== Schizosaccharomyces pombe pka1 cAMP-dependent protein kinase catalytic subunit ==

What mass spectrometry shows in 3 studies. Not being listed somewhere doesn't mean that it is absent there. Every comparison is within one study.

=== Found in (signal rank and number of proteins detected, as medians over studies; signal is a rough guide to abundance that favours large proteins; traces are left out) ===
- cultured cells | rank 1600 of 3000 (2 studies, 1400 to 1700)

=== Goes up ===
- phosphate-free medium for 4 h vs before starvation, in Schizosaccharomyces pombe whole-cell lysates: 2.2-fold
- phosphate-free medium for 8 h vs before starvation, in Schizosaccharomyces pombe whole-cell lysates: 3.4-fold
- phosphate-free medium for 12 h vs before starvation, in Schizosaccharomyces pombe whole-cell lysates: 3.4-fold
- phosphate-free medium for 24 h vs before starvation, in Schizosaccharomyces pombe whole-cell lysates: 3.1-fold